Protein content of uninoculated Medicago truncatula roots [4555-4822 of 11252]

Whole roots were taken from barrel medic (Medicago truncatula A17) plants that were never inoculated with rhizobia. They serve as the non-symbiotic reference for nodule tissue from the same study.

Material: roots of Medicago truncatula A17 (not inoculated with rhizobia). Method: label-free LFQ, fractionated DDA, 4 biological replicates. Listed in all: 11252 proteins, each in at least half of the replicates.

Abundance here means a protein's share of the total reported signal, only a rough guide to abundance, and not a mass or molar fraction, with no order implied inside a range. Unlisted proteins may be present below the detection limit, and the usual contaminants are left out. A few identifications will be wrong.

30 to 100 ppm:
id	description
11406064	Serine/threonine-protein phosphatase
11406415	Transcription initiation factor IIF subunit alpha
11407257	Katanin p60 ATPase subunit A-like protein
11409553	Disease resistance protein RGA3
11409657	Flavonol synthase/flavanone 3-hydroxylase
11409799	Chaperone DnaJ-domain protein
11410449	Cullin 3B
11411334	AP complex subunit sigma
11411361	Putative sugar phosphate transporter domain-containing protein
11412528	Putative oxidoreductase
11412855	Putative ATPase, AAA-type, core, AAA-type ATPase domain-containing protein
11413170	Alanyl-tRNA synthetase
11413663	Putative
11414015	GRAS family transcription factor
11414411	Glycoside hydrolase family 3 protein
11414514	Histone deacetylase superfamily protein
11416416	Peptide-methionine (R)-S-oxide reductase
11416644	Putative transcription factor GeBP family
11416804	FAD-binding berberine family protein
11418150	Subtilisin-like serine protease
11418715	Glucose-1-phosphate adenylyltransferase
11419522	Pectin acetylesterase
11419743	isoflavone 7-O-methyltransferase
11420126	Alpha-L-fucosidase-like protein
11420721	Peptide N-acetyl-beta-D-glucosaminyl asparaginase amidase A
11420887	Prolyl-tRNA synthetase family protein
11420967	Clavaminate synthase-like plant protein
11421085	Paired amphipathic helix SIN3-like protein
11422735	Isoaspartyl peptidase/L-asparaginase
11422850	Pti1-like kinase
11423424	Carbohydrate-binding X8 domain protein
11423551	AMSH-like ubiquitin thioesterase
11423678	Like-COV protein
11425763	Outer membrane OMP85 family protein
11426910	Phosphotransferase
11427230	Dihydropterin pyrophosphokinase/dihydropteroate synthase
11427992	Putative peptidase S54, rhomboid domain-containing protein
11428187	Carboxy-terminal region remorin
11430922	OBERON-like protein
11431737	AT-hook motif nuclear-localized protein
11432469	Peptidyl-prolyl cis-trans isomerase
11432585	Eukaryotic aspartyl protease family protein
11436208	Alpha/beta hydrolase family protein
11436464	PfkB family carbohydrate kinase
11437128	Glutathione S-transferase-related protein
11437438	L-ascorbate oxidase
11437603	Putative ribosomal protein S14
11438155	Putative cucumisin
11438901	Cold-acclimation specific protein 15
11439089	Mitotic checkpoint protein BUB3
11439454	Putative transcription factor C3H family
11439887	Endoglucanase
11440508	Protein DETOXIFICATION
11441760	ATP-dependent DNA helicase 2 subunit Ku70
11442178	Galactokinase
11446732	Mediator of RNA polymerase II transcription subunit 22
25480514	CASP-like protein
25482010	CXXC motif protein
25482503	2,4-dihydroxyhept-2-ene-1,7-dioic acid aldolase, putative
25482512	Mediator of RNA polymerase II transcription subunit 23
25482657	Sucrose nonfermenting 1(SNF1)-related kinase
25483961	4-coumarate:CoA ligase-like protein
25484177	Myosin family XI heavy chain
25484260	Peptidase S24/S26A/S26B/S26C family protein
25485216	Putative histone acetyltransferase chromatin regulator PHD family
25485269	Cysteine-rich receptor-kinase-like protein
25485998	LRR receptor-like kinase
25486205	IGR motif protein
25486699	Transmembrane protein, putative
25488056	Uncharacterized protein
25488674	Pre-mRNA-splicing factor ATP-dependent RNA helicase
25488880	U4/U6 small nuclear ribonucleoprotein PRP4
25489526	LRR receptor-like kinase family protein
25489630	PPR containing plant protein
25490105	Putative signal recognition particle, SRP14 subunit, signal recognition particle, SRP9/SRP14 subunit
25490413	DUF3223 family protein
25490472	4-diphosphocytidyl-2-C-methyl-D-erythritol kinase
25490867	Non-specific phospholipase C4
25492174	Putative strictosidine synthase transcription factor WD40-like family
25492506	RING-type E3 ubiquitin transferase
25492610	Putative [histone H3]-lysine-36 demethylase
25493040	Mg-protoporphyrin IX chelatase
25493131	Putative ribosomal protein S5
25493460	Caffeoyl-CoA 3-O-methyltransferase
25494370	Putative Tudor domain-containing protein
25495085	Ferredoxin-thioredoxin reductase, variable chain
25495282	Transmembrane protein, putative
25496879	Aspartic protease in GUARD CELL-like protein
25496896	Late embryogenesis abundant protein
25497284	DNA replication factor C complex subunit 3
25497859	Uridine kinase
25499214	ABA-inducible bHLH-type transcription factor
25499460	Harpin-induced-like protein
25499729	Dopamine beta-monooxygenase
25500056	2OG-Fe(II) oxygenase family oxidoreductase
25500166	Putative ribose-phosphate diphosphokinase
25501633	Putative inorganic diphosphatase
25501784	Tic22 family protein
25501869	Signal transducer, putative
25501975	Putative transaldolase
25502340	Octicosapeptide/phox/Bem1p domain kinase superfamily protein
25502474	Receptor-like kinase
A0A072TL89	Putative small heat shock protein HSP20
A0A072TUN9	Mannosyl-oligosaccharide glucosidase
A0A072TWG7	PH-GRAM1-TCB1D9-TCB1D9B domain protein
A0A072UFQ1	Serine/threonine-protein phosphatase
A0A072UQA8	ATP-dependent chaperone ClpB
A0A072VCZ5	Xanthine dehydrogenase/oxidase
A0A072VGX4	Allantoate amidohydrolase
A0A072VH43	Putative superoxide dismutase
A0A072VIB2	F-box/LRR protein
A0A072VMB7	Bet1-like SNARE protein 1-1
A0A072VQK3	Lipase
A0A072VRX6	Metallo-beta-lactamase superfamily protein
A2Q5Q7	Not CCR4-Not complex component, N-terminal
A6NA79	Catalytic/protein phosphatase type 2C
CCR2	Cinnamoyl-CoA reductase 2
G7I6S8	L-allo-threonine aldolase-like protein
G7I9G8	SART-1 family protein
G7IAU4	Sulfhydryl oxidase
G7IBQ6	Polygalacturonase/glycoside hydrolase family protein
G7IEH8	Heparan-alpha-glucosaminide N-acetyltransferase-like protein
G7JUB3	OSBP(Oxysterol-binding protein)-related protein 4C
G7K1K2	Alpha/beta-hydrolase superfamily protein
G7K7L7	Transmembrane protein, putative
G7KIB0	Putative NADP-retinol dehydrogenase
G7L419	Indole-3-acetic acid-amido synthetase
G7LAI8	Putative aminoacyltransferase, E1 ubiquitin-activating enzyme
G7LDK1	Cytochrome P450 family protein
MTR_1g017520	Pre-mRNA-processing 40A-like protein
MTR_1g104500	Putative 5-nucleotidase
MTR_1g114520	Anthranilate synthase alpha 1
MTR_1g492720	Uncharacterized protein
MTR_2g462010	COBRA-like protein
MTR_3g107920	50S ribosomal protein L4, bacterial/organelle protein
MTR_3g117490	Zinc finger CCCH domain protein
MTR_4g099120	Membrane lipoprotein, putative
MTR_4g102520	Pre-mRNA splicing factor
MTR_4g113720	PPPDE thiol peptidase family protein, putative
MTR_4g485640	UDP-glucosyltransferase 73B2
MTR_7g055873	Transcriptional activator FHA1
MTR_7g115350	Putative Zein-binding domain-containing protein
MTR_8g075330	Alpha-mannosidase
MTR_8g469540	AMP deaminase
RBP1	RNA-binding protein 1
rhoGDI2	Putative Rho protein GDP-dissociation inhibitor

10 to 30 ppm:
gene or accession	description
11405396	Alpha/beta hydrolase family protein
11405999	Plant/F10M23-360 protein
11406591	N-carbamoylputrescine amidohydrolase, putative
11406811	Putative major facilitator superfamily
11407397	Phosphoinositide phospholipase C
11409009	2OG-Fe(II) oxygenase family oxidoreductase
11409048	Dirigent protein
11409569	DEAD-box ATP-dependent RNA helicase
11410037	Exosome complex exonuclease RRP41
11411589	Glutathione S-transferase, amino-terminal domain protein
11412048	Putative transcription factor C3H family
11413313	p-loop nucleoside triphosphate hydrolase superfamily protein, putative
11414050	Histone deacetylase
11415700	Putative ATPase, AAA-type, core, P-loop containing nucleoside triphosphate hydrolase
11417702	Elongation factor Tu family protein
11417707	Putative major facilitator, sugar transporter, major facilitator superfamily
11418387	2OG-Fe(II) oxygenase family oxidoreductase
11419143	DNA-directed RNA polymerase II
11419432	Major intrinsic protein (MIP) family transporter
11420703	Putative transcription factor Trihelix family
11423397	Membrane-anchored ubiquitin-fold protein
11424937	MATH domain protein
11425076	Phloem protein 2-B11
11429659	Chaperone DnaJ-domain protein
11429844	U2 snRNP auxiliary factor large subunit
11430018	Alpha-L-arabinofuranosidase/beta-D-xylosidase
11430741	WPP domain interacting tail-anchored protein
11431442	Modifier of rudimentary (Mod(R)) protein
11432846	Eukaryotic translation initiation factor 3 subunit C
11433679	Phosphoenolpyruvate carboxykinase
11434261	Phosphate-responsive 1 family protein
11437710	Ubiquitin-conjugating enzyme/RWD-like protein
11438868	Putative tetratricopeptide-like helical domain-containing protein
11439809	Peptide-methionine (R)-S-oxide reductase
11441277	Optic atrophy 3 protein
11441645	Peroxidase
11443686	Calmodulin-binding receptor-like cytoplasmic kinase
11444095	Pectinesterase
11444272	GLABRA 2 expression modulator-like protein
11444460	Orcinol O-methyltransferase
11445515	Glucan endo-1,3-beta-glucosidase-like protein
11445630	DUF642 family protein
11446367	BZIP family transcription factor
11446499	Tryptophan synthase
11446868	Dolichyl-phosphate beta-glucosyltransferase
25479422	Membrane-bound O-acyltransferase family MBOAT protein
25480055	Flavonol synthase/flavanone 3-hydroxylase
25480267	CASP-like protein
25480632	Transmembrane 9 superfamily member
25481219	Macrophage migration inhibition factor-like protein
25483833	Germin-like protein
25484014	Serine/Threonine kinase stpk-V protein
25484470	Phosphate-responsive 1 family protein
25484575	Starch synthase, chloroplastic/amyloplastic
25484736	Cytochrome P450 family 709 protein
25485573	Nucleic acid-binding, OB-fold-like protein
25485585	Germin-like protein
25486084	ADP-ribosylation factor-like protein A1D
25487546	Late embryogenesis abundant protein
25488257	Ankyrin repeat plant-like protein
25489549	Nucleobase-ascorbate transporter-like protein
25490254	39S ribosomal protein L53/MRP-L53
25491134	Acyl-CoA-binding domain protein
25492412	Putative mitochondrial carrier domain-containing protein
25492655	Cyclin-like protein
25493202	Putative RNA polymerase-associated protein Rtf1
25493522	FRIGIDA-like protein
25493574	Putative plant SNARE-like protein
25493586	Potassium transporter
25493887	Presenilin
25494109	COBRA-like protein 7
25494333	DEAD-box ATP-dependent RNA helicase
25494911	E3 ubiquitin protein ligase
25496850	Putative SNARE-complex protein Syntaxin-18
25497442	Nodule Cysteine-Rich (NCR) secreted peptide
25497817	Plant/MOJ10-14 protein
25499483	Receptor-kinase-like protein
25499505	Ubiquitin carboxyl-terminal hydrolase
25499913	Dynamin-like protein 1E
25500812	39S ribosomal protein L46
25500932	Potassium efflux antiporter
25502022	Pathogenesis-related thaumatin family protein
25502643	Polygalacturonase inhibitor
A0A072TH37	Glycoside hydrolase family 1 protein
A0A072TP30	Endoplasmic reticulum-type calcium-transporting ATPase
A0A072TU60	Cationic amino acid transporter-like protein
A0A072TU91	Alpha-galactosidase
A0A072TVF1	p-loop nucleoside triphosphate hydrolase superfamily protein
A0A072TXQ1	CASP-like protein
A0A072U2B7	Transducin/WD40 repeat protein
A0A072U4P6	Methionyl-tRNA formyltransferase
A0A072UJL3	Strubbelig receptor family protein
A0A072UYD2	Neutral ceramidase
A0A072UZH3	LRR receptor-like kinase
A0A072V1N4	CHD3-type chromatin-remodeling factor pickle protein
A0A072V233	LRR receptor-like kinase
A0A072VAC8	Calcium-binding EF-hand protein
A0A072VGY3	Potassium transporter
A0A072VNA2	Uncharacterized protein
A0A072W0F5	Early light-induced-like protein
B7FMW5	Putative endosulphine
CYP710A15	Cytochrome P450 family monooxygenase
G7I2M7	RRP12-like protein
G7ICB4	ZCW7-like protein
G7IS75	Methylmalonate-semialdehyde dehydrogenase
G7JTZ6	S-acyltransferase
G7K0S5	Nucleotidyltransferase
G7K371	Membrin
G7KGB4	D-2-hydroxyglutarate dehydrogenase
G7KKY1	Cystathionine gamma-synthase
G7KRK3	Glucosamine-fructose-6-phosphate aminotransferase
G7KY75	LRR receptor-like kinase
G7ZY18	Monoglyceride lipase
MTR_2g096010	p-loop nucleoside triphosphate hydrolase superfamily protein
MTR_3g010000	Photosystem I reaction center subunit V
MTR_3g083760	Lipid transfer protein
MTR_3g084830	Phytoene dehydrogenase/chromoplastic protein
MTR_3g111870	Cytosolic purine 5-nucleotidase
MTR_4g094900	2OG-Fe(II) oxygenase family oxidoreductase
MTR_5g025310	Phosphoribosylamine-glycine ligase
MTR_8g098320	DNA-damage-repair/toleration protein DRT102
Q1SL04	Putative small GTPase superfamily, P-loop containing nucleoside triphosphate hydrolase